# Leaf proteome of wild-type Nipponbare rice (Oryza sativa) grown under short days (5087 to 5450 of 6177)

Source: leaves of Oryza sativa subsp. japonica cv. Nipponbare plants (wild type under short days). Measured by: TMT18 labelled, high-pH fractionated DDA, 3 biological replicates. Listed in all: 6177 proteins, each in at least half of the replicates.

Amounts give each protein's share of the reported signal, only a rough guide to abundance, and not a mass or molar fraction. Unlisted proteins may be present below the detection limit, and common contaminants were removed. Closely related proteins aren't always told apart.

Gene	Protein	Amount (ppm)
Os03g0137300	Os03g0137300 protein	7.4
Os07g0658200	Os07g0658200 protein	7.4
Os05g0542800	Os05g0542800 protein	7.3
LOC_Os03g46740	ABC transporter family protein, expressed	7.3
Os08g0174100	Os08g0174100 protein	7.3
Os01g0125900	Os01g0125900 protein	7.3
DPK3	Os02g0174200 protein	7.3
PRMT5	Protein arginine N-methyltransferase 5	7.3
Os06g0574450	Os06g0574450 protein	7.3
Os03g0219200	Superoxide dismutase	7.3
Os01g0738600	Os01g0738600 protein	7.3
Os04g0663700	Os04g0663700 protein	7.3
Os06g0252300	Os06g0252300 protein	7.3
LOC_Os12g35560	Kelch motif family protein, expressed	7.3
Os02g0196900	beta-ketoacyl-[acyl-carrier-protein] synthase I	7.3
Os08g0152600	Os08g0152600 protein	7.3
HUB2	E3 ubiquitin-protein ligase BRE1-like 2	7.3
Os01g0511200	Os01g0511200 protein	7.3
Os05g0337400	Os05g0337400 protein	7.3
Os02g0815300	Os02g0815300 protein	7.2
Os12g0169000	Os12g0169000 protein	7.2
Os05g0545000	Os05g0545000 protein	7.2
Os09g0527900	Os09g0527900 protein	7.2
Os09g0327550	Os09g0327550 protein	7.2
D14	Strigolactone esterase D14	7.2
Os01g0663500	4a-hydroxytetrahydrobiopterin dehydratase	7.2
CYP75B4	Flavonoid 3'-monooxygenase CYP75B4	7.2
Os08g0110000	Os08g0110000 protein	7.2
Os01g0267600	Os01g0267600 protein	7.2
PSY1	Phytoene synthase 1, chloroplastic	7.2
Os06g0211300	Os06g0211300 protein	7.2
LOC_Os12g39320	Early-responsive to dehydration protein, putative, expressed	7.2
Os02g0552000	Transmembrane 9 superfamily member	7.1
Os02g0786200	Os02g0786200 protein	7.1
Os02g0179900	Os02g0179900 protein	7.1
Os05g0103600	Os05g0103600 protein	7.1
LOC_Os03g13560	Hydroxyproline-rich glycoprotein family protein, putative, expressed	7.1
Os06g0255300	Os06g0255300 protein	7.1
Os04g0545600	Os04g0545600 protein	7.1
Os01g0169500	Os01g0169500 protein	7.1
Os06g0129400	SPX domain-containing membrane protein Os06g0129400	7
Os06g0646400	Os06g0646400 protein	7
Os02g0732500	Os02g0732500 protein	7
Os08g0440000	Golgi SNAP receptor complex member 1	7
2ODD33	Homoarginine-6-hydroxylase 2-ODD-233	7
Os06g0121000	Os06g0121000 protein	7
ATG8A	Autophagy-related protein 8A	7
LOC_Os03g29170	Reticulon-like protein	7
Os08g0323266	Os08g0323266 protein	7
Os11g0661400	Os11g0661400 protein	7
Os02g0519300	Os02g0519300 protein	7
Os04g0607000	Os04g0607000 protein	7
Os09g0249600	Os09g0249600 protein	7
Os04g0669500	Probable carboxylesterase Os04g0669500	7
LOC_Os12g10720	glutathione transferase	7
COI1B	Coronatine-insensitive protein homolog 1b	7
LOC_Os03g08710	Expressed protein	6.9
Os09g0120100	Os09g0120100 protein	6.9
Os02g0134300	Transcription elongation factor 1 homolog	6.9
Os05g0373300	Os05g0373300 protein	6.9
Os04g0623100	Os04g0623100 protein	6.9
Os06g0332400	Os06g0332400 protein	6.9
SAT5	Probable serine acetyltransferase 5	6.9
Os08g0389700	Os08g0389700 protein	6.9
PYL3	Abscisic acid receptor PYL3	6.9
Os01g0349400	Serine/threonine-protein phosphatase	6.9
Os06g0109600	UMP-CMP kinase 1	6.9
LOC_Os10g25770	Transcription initiation factor IIE subunit beta	6.9
Os04g0320200	Os04g0320200 protein	6.9
Os02g0321800	Endoplasmic reticulum transmembrane protein	6.9
LOC_Os03g62660	Protein FAR1-RELATED SEQUENCE	6.9
LOC_Os03g48040	Ferredoxin	6.9
Os04g0401300	Os04g0401300 protein	6.8
LOC_Os03g47770	Os03g0681400 protein	6.8
Os10g0369600	Os10g0369600 protein	6.8
Os01g0665400	Ribokinase	6.8
Os06g0332800	Os06g0332800 protein	6.8
Os01g0832000	Probable phytol kinase 2, chloroplastic	6.8
TPC1	Two pore calcium channel protein 1	6.8
LOC_Os03g18840	Os03g0300300 protein	6.8
Os05g0542900	Os05g0542900 protein	6.8
HAK14	Probable potassium transporter 14	6.8
Os03g0766900	Proteasome assembly chaperone 2	6.8
Os08g0567000	Os08g0567000 protein	6.7
LOC_Os10g41100	CCT motif family protein, expressed	6.7
Os02g0831100	Zinc finger CCCH domain-containing protein 19	6.7
SPPL4	Signal peptide peptidase-like 4	6.7
LOC_Os10g30370	Os10g0439600 protein	6.7
Os02g0167500	Os02g0167500 protein	6.7
LOC_Os12g41930	Os12g0613500 protein	6.7
LOC_Os11g06440	Expressed protein	6.7
Os07g0295400	Os07g0295400 protein	6.7
Os04g0282400	Flowering-promoting factor 1-like protein 4	6.7
Os04g0614700	Os04g0614700 protein	6.7
Os02g0789600	Os02g0789600 protein	6.7
Os09g0252700	Os09g0252700 protein	6.7
Os03g0698350	Os03g0698350 protein	6.7
SWI3C	SWI/SNF complex subunit SWI3C homolog	6.7
Os08g0493900	Os08g0493900 protein	6.7
GER7	Germin-like protein 3-7	6.6
Os07g0672500	Os07g0672500 protein	6.6
Os03g0229600	Os03g0229600 protein	6.6
Os05g0127500	Os05g0127500 protein	6.6
CYCT1-1	Cyclin-T1-4	6.6
Os05g0447580	Os05g0447580 protein	6.6
Os04g0530700	Os04g0530700 protein	6.6
P0560C03.5	Os05g0550300 protein	6.6
Os04g0644300	Os04g0644300 protein	6.6
Os08g0440900	Os08g0440900 protein	6.6
Os04g0490100	Protoporphyrinogen oxidase	6.6
PDIL5-4	Protein disulfide isomerase-like 5-4	6.5
XAX1	Beta-1,2-xylosyltransferease XAX1	6.5
Os07g0598900	Os07g0598900 protein	6.5
Os07g0438550	Os07g0438550 protein	6.5
LOC_Os11g13410	NB-ARC domain containing protein, expressed	6.5
Os02g0281000	protein-serine/threonine phosphatase	6.5
Os04g0449400	Probable protein phosphatase 2C 40	6.5
Os05g0533800	Os05g0533800 protein	6.5
Os09g0481300	Os09g0481300 protein	6.5
LOC_Os03g13000	GTP-binding protein, putative, expressed	6.4
Os01g0141600	Os01g0141600 protein	6.4
Os06g0530200	Os06g0530200 protein	6.4
Os04g0465600	Os04g0465600 protein	6.4
Os03g0178100	Os03g0178100 protein	6.4
Os06g0319800	Os06g0319800 protein	6.4
ACA9	Probable calcium-transporting ATPase 9, plasma membrane-type	6.4
Os05g0105050	Os05g0105050 protein	6.4
CRSH1	GTP diphosphokinase CRSH1, chloroplastic	6.4
Os06g0234100	Os06g0234100 protein	6.4
Os06g0116600	Os06g0116600 protein	6.4
BC1L4	COBRA-like protein 3	6.4
RR21	Two-component response regulator ORR21	6.4
LOC_Os03g19870	Os03g0312600 protein	6.4
NPR2	BTB/POZ domain and ankyrin repeat-containing protein NPR2	6.4
COQ5	2-methoxy-6-polyprenyl-1,4-benzoquinol methylase, mitochondrial	6.4
OSJNBa0035I04.2	OSJNBa0035I04.2 protein	6.4
PRMT1	Protein arginine N-methyltransferase 1	6.4
RPA1A	Replication protein A 70 kDa DNA-binding subunit A	6.3
Os01g0214200	Os01g0214200 protein	6.3
Os02g0557100	Os02g0557100 protein	6.3
B1144G04.39-2	Os01g0679600 protein	6.3
Os09g0394700	Os09g0394700 protein	6.3
Os02g0116500	Os02g0116500 protein	6.3
Os04g0446500	peptidylprolyl isomerase	6.3
Os08g0428100	Os08g0428100 protein	6.3
LOC_Os03g64050	Expressed protein	6.3
Os01g0588000	Os01g0588000 protein	6.3
Os02g0504100	Os02g0504100 protein	6.3
WDR12	Ribosome biogenesis protein WDR12 homolog	6.2
Os01g0220300	Os01g0220300 protein	6.2
Os06g0143000	Superoxide dismutase [Fe] 2, chloroplastic	6.2
Os06g0181200	Os06g0181200 protein	6.2
LOC_Os12g02589	Hydrolase, alpha/beta fold family protein, putative, expressed	6.2
SCAMP5	Secretory carrier-associated membrane protein 5	6.2
LOGL7	Probable cytokinin riboside 5'-monophosphate phosphoribohydrolase LOGL7	6.2
Os11g0139900	Gamma-glutamylcyclotransferase family protein	6.2
LOC_Os11g43620	Sm protein F	6.2
Os06g0275800	Os06g0275800 protein	6.2
Os02g0591800	Os02g0591800 protein	6.2
Os08g0157900	NAC2 protein	6.2
LOC_Os03g31570	Os03g0430000 protein	6.2
Os03g0669800	Os03g0669800 protein	6.2
Os02g0180000	Probable protein phosphatase 2C 11	6.2
P0692C11.36-1	Os01g0707300 protein	6.2
Os01g0963400	Thioredoxin Y, chloroplastic	6.2
Os08g0187700	Os08g0187700 protein	6.1
Os01g0182832	Os01g0182832 protein	6.1
Os07g0665700	Os07g0665700 protein	6.1
Os01g0235800	Os01g0235800 protein	6.1
Os08g0304900	Os08g0304900 protein	6.1
LOC_Os03g63290	Os03g0850000 protein	6.1
Os02g0777100	Os02g0777100 protein	6.1
Os01g0838800	Coatomer subunit zeta-3	6.1
Os05g0410200	Cell death associated protein	6.1
Os01g0691500	Os01g0691500 protein	6.1
Os01g0207400	Os01g0207400 protein	6.1
LOC_Os03g03470	Expressed protein	6
Os06g0651100	Os06g0651100 protein	6
LOC_Os03g39760	Cytochrome P450 family protein, expressed	6
Os01g0606133	Os01g0606133 protein	6
Os02g0192200	Os02g0192200 protein	6
LOC_Os11g31540	BRASSINOSTEROID INSENSITIVE 1-associated receptor kinase 1, putative, expressed	6
Os08g0430600	Os08g0430600 protein	6
Os05g0383000	Mitochondrial fission 1 protein	6
Os08g0143400	Lysine-specific histone demethylase 1 homolog 2	6
MOR1	Protein MOR1	6
Os09g0491692	Os09g0491692 protein	6
Os08g0543900	Os08g0543900 protein	6
LOC_Os03g10450	Threonylcarbamoyl-AMP synthase	6
Os02g0592200	Os02g0592200 protein	5.9
Os09g0344800	Os09g0344800 protein	5.9
Os08g0510400	Os08g0510400 protein	5.9
Os01g0836400	Os01g0836400 protein	5.9
LHP1	Probable chromo domain-containing protein LHP1	5.9
Os02g0786000	Os02g0786000 protein	5.9
LOC_Os03g60800	HAT family dimerisation domain containing protein, expressed	5.9
LOC_Os10g28120	Chitinase 1, putative, expressed	5.9
LOC_Os11g04950	Expressed protein	5.9
Os02g0506600	Os02g0506600 protein	5.9
PPT2	Phosphoenolpyruvate/phosphate translocator 2, chloroplastic	5.9
LOC_Os12g19030	RING-type E3 ubiquitin transferase	5.9
SIZ1	E3 SUMO-protein ligase SIZ1	5.9
UREG	Urease accessory protein G	5.9
Os06g0129000	Os06g0129000 protein	5.9
Os01g0892500	Pectin acetylesterase	5.9
Os02g0288200	Os02g0288200 protein	5.9
Os04g0690300	Os04g0690300 protein	5.9
Os06g0119100	Os06g0119100 protein	5.9
Os07g0572100	Amine oxidase	5.9
Os06g0323100	Os06g0323100 protein	5.8
Os04g0440100	Os04g0440100 protein	5.8
Os01g0898300	Cyclin-like	5.8
IRL8	Plant intracellular Ras-group-related LRR protein 8	5.8
PLP2	Patatin-like protein 2	5.8
Os06g0245700	Alpha-mannosidase	5.8
Os08g0496900	Transmembrane 9 superfamily member	5.8
Os10g0437200	Os10g0437200 protein	5.8
Os05g0395300	Os05g0395300 protein	5.8
Os03g0850200	Os03g0850200 protein	5.8
Os02g0763200	Fucosyltransferase	5.8
LOC_Os12g40540	Expressed protein	5.8
Os08g0344300	Mitochondrial pyruvate carrier	5.8
Os09g0489200	Os09g0489200 protein	5.8
Os07g0619100	Os07g0619100 protein	5.7
Os06g0150600	Os06g0150600 protein	5.7
Os07g0203700	Os07g0203700 protein	5.7
ATG12	Ubiquitin-like protein ATG12	5.7
Os04g0606400	alpha-1,2-Mannosidase	5.7
Os05g0588300	Os05g0588300 protein	5.7
DCL4	Endoribonuclease Dicer homolog 4	5.7
Os06g0208300	Os06g0208300 protein	5.7
Os09g0133800	Os09g0133800 protein	5.7
Os06g0165500	Receptor-like serine/threonine-protein kinase	5.7
Os08g0512300	Geranylgeranyl transferase type-2 subunit beta	5.7
HSP17.9B	17.9 kDa heat shock protein 2	5.7
Os08g0560500	Carboxypeptidase	5.7
Os06g0214300	Os06g0214300 protein	5.7
DIM1	DIM1	5.7
Os07g0577300	Os07g0577300 protein	5.6
Os04g0636600	Os04g0636600 protein	5.6
Os06g0105900	Os06g0105900 protein	5.6
Os02g0123200	Peroxisomal membrane protein PEX16	5.6
OJ1080_F08.127	Os07g0217600 protein	5.6
Os02g0576700	NAP1-related protein 2	5.6
Os08g0200400	Os08g0200400 protein	5.6
Os04g0105400	Os04g0105400 protein	5.6
OsAGK2	N-acetyl glutamate kinase 2	5.6
CCZ1	Vacuolar fusion protein CCZ1 homolog	5.6
CERK1	Chitin elicitor receptor kinase 1	5.6
Os05g0202300	Os05g0202300 protein	5.6
LOC_Os10g08879	Nucleotide-sensitive chloride conductance regulator family protein, expressed	5.6
Os07g0171200	Os07g0171200 protein	5.6
Os11g0638000	Os11g0638000 protein	5.6
Os12g0285500	Probable Ufm1-specific protease	5.6
Os07g0475800	Os07g0475800 protein	5.6
Os02g0725600	Os02g0725600 protein	5.6
Os02g0573200	Os02g0573200 protein	5.6
LOC_Os03g59300	Expressed protein	5.5
Os01g0555300	Os01g0555300 protein	5.5
LOC_Os03g18830	Os03g0300200 protein	5.5
Os05g0560600	Os05g0560600 protein	5.5
HPT2	Probable homogentisate phytyltransferase 2, chloroplastic	5.5
LOC_Os03g14900	NB-ARC domain containing protein, expressed	5.5
Os04g0225001	Glycerol-3-phosphate dehydrogenase	5.5
Os01g0960300	Os01g0960300 protein	5.5
LOC_Os11g07910	Transmembrane 9 superfamily member	5.5
Os10g0477800	Os10g0477800 protein	5.4
Os09g0408000	Os09g0408000 protein	5.4
Os01g0695100	Os01g0695100 protein	5.4
Os03g0737900	Os03g0737900 protein	5.4
Os09g0482720	Os09g0482720 protein	5.4
IRX14	Probable beta-1,4-xylosyltransferase IRX14	5.4
Os08g0254900	Os08g0254900 protein	5.4
Os04g0528800	Os04g0528800 protein	5.4
Os06g0107100	Os06g0107100 protein	5.4
Os12g0192500	Probable thiamine biosynthetic bifunctional enzyme, chloroplastic	5.4
LOC_Os03g58410	PRA1 family protein	5.4
DGAT1-1	Diacylglycerol O-acyltransferase 1-1	5.4
Os02g0815800	Os02g0815800 protein	5.4
Os01g0353600	AP complex subunit sigma	5.4
Os08g0489100	Glycosyltransferase	5.4
CIPK9	CBL-interacting protein kinase 9	5.4
Os02g0135700	Os02g0135700 protein	5.4
Os09g0477900	16S rRNA (cytosine(967)-C(5))-methyltransferase	5.4
LOC_Os03g51550	Os03g0725400 protein	5.3
Os04g0635700	Os04g0635700 protein	5.3
Os05g0593300	Os05g0593300 protein	5.3
Os03g0747200	Os03g0747200 protein	5.3
Os08g0528900	Os08g0528900 protein	5.3
OsNAAT2	Nicotianamine aminotransferase homolog	5.3
LOC_Os03g57460	Beta-Ig-H3 domain-containing protein, putative, expressed	5.3
LOC_Os03g63940	Os03g0856400 protein	5.3
LOC_Os03g18440	Rab3 GTPase-activating protein catalytic subunit	5.3
LOC_Os11g38520	Leucine Rich Repeat family protein, expressed	5.3
LEA14	Late embryogenesis abundant protein 14	5.3
Os08g0205400	Os08g0205400 protein	5.3
Os03g0290300	Os03g0290300 protein	5.3
ACA3	Calcium-transporting ATPase 3, plasma membrane-type	5.3
LOC_Os03g60790	DnaJ domain containing protein, expressed	5.3
Os01g0717000	Os01g0717000 protein	5.3
Os08g0152700	Os08g0152700 protein	5.3
Os05g0511700	tRNA (mnm(5)s(2)U34)-methyltransferase, chloroplastic	5.2
Os04g0648500	Os04g0648500 protein	5.2
Os08g0549300	Acyl carrier protein	5.2
Os09g0469900	Queuine tRNA-ribosyltransferase catalytic subunit 1	5.2
Os05g0128200	Zinc finger CCCH domain-containing protein 33	5.2
Os07g0661100	UDP-N-acetylglucosamine--dolichyl-phosphate N-acetylglucosaminephosphotransferase	5.2
Os09g0252000	Os09g0252000 protein	5.2
Os08g0270200	Nuclear nucleic acid-binding protein C1D	5.2
LOC_Os03g30000	Hexosyltransferase	5.2
Os04g0617900	Germin-like protein 4-1	5.2
LOC_Os11g37510	Os11g0585700 protein	5.2
LOC_Os03g08430	Os03g0182400 protein	5.2
Os06g0601100	Os06g0601100 protein	5.2
Os01g0817000	Calcium uniporter protein	5.2
IRL7	Plant intracellular Ras-group-related LRR protein 7	5.2
LOC_Os11g11060	GHMP kinases putative ATP-binding protein, expressed	5.2
Os08g0207000	Os08g0207000 protein	5.2
Os04g0520000	Os04g0520000 protein	5.2
LOC_Os03g60939	Dolichol-phosphate mannosyltransferase subunit 1	5.2
Os06g0530300	Os06g0530300 protein	5.2
Os06g0345200	Os06g0345200 protein	5.2
Os01g0133500	Os01g0133500 protein	5.2
CBL6	Calcineurin B-like protein 6	5.2
HSFA2E	Heat stress transcription factor A-2e	5.2
Os02g0822500	Phosphatidylinositol 4-phosphate 5-kinase	5.2
Os08g0148267	Os08g0148267 protein	5.2
Os11g0533100	Os11g0533100 protein	5.1
Os05g0509400	Os05g0509400 protein	5.1
Os01g0513100	Probable protein phosphatase 2C 3	5.1
GPA1	Guanine nucleotide-binding protein alpha-1 subunit	5.1
Os01g0332800	Carboxypeptidase	5.1
Os06g0571100	Os06g0571100 protein	5.1
Os11g0267300	Os11g0267300 protein	5.1
Os01g0744400	Golgin-84	5.1
Os07g0172500	Os07g0172500 protein	5.1
LOC_Os11g26340	Expressed protein	5.1
NFYB10	Nuclear transcription factor Y subunit B-10	5.1
Os10g0447900	Os10g0447900 protein	5.1
LOC_Os03g28960	DNA-directed RNA polymerase subunit beta	5.1
Os07g0103100	Glutamate receptor	5.1
Os03g0328000	Os03g0328000 protein	5
LOC_Os11g16410	Os11g0265400 protein	5
LOC_Os12g41620	Os12g0609800 protein	5
Os07g0660500	Glycosyltransferase	5
Os02g0305700	Os02g0305700 protein	5
LTP110-A	Non-specific lipid-transfer protein 3	5
LOC_Os03g47980	Expressed protein	5
Os08g0171700	Os08g0171700 protein	5
Os01g0144700	Os01g0144700 protein	5
Os07g0551300	Receptor-like serine/threonine-protein kinase	5
Os02g0203700	Os02g0203700 protein	5
LOC_Os11g36340	Os11g0571900 protein	4.9
Os01g0507700	Farnesylated protein 2-like	4.9
LOC_Os03g53310	Emp24/gp25L/p24 family protein, expressed	4.9
Os05g0409000	Os05g0409000 protein	4.9
Os04g0629000	Os04g0629000 protein	4.9
Os04g0181100	Os04g0181100 protein	4.9
LOC_Os12g31490	Expressed protein	4.9
Os09g0529350	Os09g0529350 protein	4.9
Os09g0469300	Os09g0469300 protein	4.9
Os09g0287300	Os09g0287300 protein	4.9
Os01g0101300	Snurportin-1	4.9
Os01g0878900	Os01g0878900 protein	4.9